== Aedes aegypti RpL18 (Large ribosomal subunit protein eL18) ==

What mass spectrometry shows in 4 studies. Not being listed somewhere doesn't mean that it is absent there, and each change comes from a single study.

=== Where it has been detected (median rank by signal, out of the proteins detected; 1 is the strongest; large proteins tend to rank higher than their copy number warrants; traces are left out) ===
• midgut | #89 of 2900 (1 study)
• Aag-2 cells (Aedes aegypti with Chikungunya virus) | #68 of 1300 (1 study)
• Aag-2 cells | #80 of 1400 (1 study)
• testis (Aedes aegypti with Wolbachia pipientis) | #280 of 2400 (1 study)
• embryo (Aedes aegypti with Wolbachia pipientis) | #330 of 1000 (1 study)
• hemolymph | #770 of 1100 (1 study)